## Endotoxin effects on the heart metabolome of aged male mice (positive-ion assay)

Aged (24-month-old) male C57BL/6J mice were injected intraperitoneally with 1 mg/kg lipopolysaccharide (LPS), a bacterial cell-wall component that triggers a sepsis-like systemic inflammation and depresses heart contractility, and compared with PBS-injected sham mice. Older mice are more sensitive to LPS, so this lower dose was used to produce cardiac dysfunction without high mortality. Hearts were collected 18 hours later and polar metabolites measured by targeted HILIC LC-MS/MS in positive ion mode.

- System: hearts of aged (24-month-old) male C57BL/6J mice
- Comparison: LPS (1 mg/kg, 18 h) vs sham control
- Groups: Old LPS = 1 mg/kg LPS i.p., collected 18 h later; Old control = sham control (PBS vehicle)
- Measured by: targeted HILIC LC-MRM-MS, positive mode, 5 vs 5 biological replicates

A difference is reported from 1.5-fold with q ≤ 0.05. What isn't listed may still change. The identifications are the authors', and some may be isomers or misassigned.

Of 84 compounds tested, 10 were higher and 8 lower in “Old LPS” than in “Old control”.

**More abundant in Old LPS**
molecule	fold_change	consistent_replicates
7-Methylguanine	5.2-fold	5/5
Cytidine	3.2-fold	5/5
Pipecolic acid	2.3-fold	5/5
1-Methyladenosine	2.3-fold	5/5
UMP	2.1-fold	5/5
N2,N2-Dimethylguanosine	1.9-fold	5/5
Deoxycytidine	1.9-fold	5/5
Uridine	1.6-fold	5/5
Carnosine	1.5-fold	5/5
Succinylcarnitine	1.5-fold	5/5

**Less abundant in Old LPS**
name	fold_change	consistent_replicates
Adenosine	2.5-fold	5/5
Guanosine	2.1-fold	5/5
Asparagine	1.9-fold	5/5
Serine	1.7-fold	5/5
CAR 2:0	1.7-fold	5/5
Arginine	1.6-fold	5/5
Methionine	1.5-fold	5/5
Glutamic acid	1.5-fold	5/5

Methylated RNA-derived species (7-methylguanine, 1-methyladenosine, N2,N2-dimethylguanosine) and pyrimidine nucleosides rise, consistent with increased RNA degradation. Several amino acids, including asparagine, serine, arginine, methionine and glutamate, fall alongside acetylcarnitine, in line with altered amino acid and energy metabolism.